Title: Zfhx4 – Zinc finger homeobox protein 4 in Mus musculus

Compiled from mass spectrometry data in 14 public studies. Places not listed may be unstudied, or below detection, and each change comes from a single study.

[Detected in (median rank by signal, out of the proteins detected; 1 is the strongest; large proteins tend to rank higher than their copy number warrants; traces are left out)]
embryo head: rank 1600 of 7400 (1 study)
pluripotent stem cells: rank 2100 of 7000 (1 study)
IMG microglial cells: rank 3200 of 8100 (1 study)
cortical GFP-negative cells: rank 3300 of 4700 (1 study)
NIH-3T3 cells: rank 4100 of 6200 (2 studies, 3600 to 4700)
kidney tubules: rank 4300 of 6600 (1 study)
C2C12 cells: rank 4900 of 7200 (1 study)

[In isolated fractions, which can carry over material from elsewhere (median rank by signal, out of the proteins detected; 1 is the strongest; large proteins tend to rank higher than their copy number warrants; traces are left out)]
striatum, synaptic membranes: rank 240 of 3000 (1 study)
prefrontal cortex, synaptic membranes: rank 250 of 3100 (1 study)
hippocampus, synaptic membranes: rank 310 of 2900 (1 study)
cerebellum, synaptic membranes: rank 320 of 3000 (1 study)
embryonic fibroblasts, chromatin gradient fraction 2: rank 440 of 1900 (1 study)
dermal microvascular endothelial cells, extracellular vesicles: rank 770 of 3300 (1 study)
C2C12 cells, nucleus: rank 1400 of 5800 (1 study)

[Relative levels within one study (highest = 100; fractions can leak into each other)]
fractions of 4T1 cells: blebbisomes 100, small extracellular vesicles 56

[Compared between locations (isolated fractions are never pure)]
GFP-positive interneurons vs GFP-negative cells, both sham [Mus musculus]: 1.7× higher (n=6)

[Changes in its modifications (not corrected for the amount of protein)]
S2334 phosphorylation (Q9JJN2): HBSS starvation (1 h) vs fed DMEM, in ULK1-re-expressing cells [ULK1/ULK2 double knockout mouse embryonic fibroblasts]: 2.9× lower (n=5)
S2706 phosphorylation (Q9JJN2): insulin (100 nM, 10 min) vs no insulin, in dexamethasone-treated cells [mouse 3T3-L1 adipocytes differentiated in culture]: 1.9× higher (n=4)
S2706 phosphorylation (Q9JJN2): chronic insulin vs untreated, both insulin-stimulated [mouse 3T3-L1 adipocytes differentiated in culture]: 2.6× lower (n=4)
S2706 phosphorylation (Q9JJN2): dexamethasone vs untreated, both insulin-stimulated [mouse 3T3-L1 adipocytes differentiated in culture]: 1.5× higher (n=4)
S2706 phosphorylation (Q9JJN2): antimycin A vs untreated, both insulin-stimulated [mouse 3T3-L1 adipocytes differentiated in culture]: 1.8× lower (n=4)
S2806 phosphorylation (Q9JJN2): dexamethasone vs untreated, both insulin-stimulated [mouse 3T3-L1 adipocytes differentiated in culture]: 1.9× higher (n=4)
S45 phosphorylation (Q9JJN2): HBSS starvation (1 h) vs fed DMEM, in ULK1-re-expressing cells [ULK1/ULK2 double knockout mouse embryonic fibroblasts]: 2.4× higher (n=5)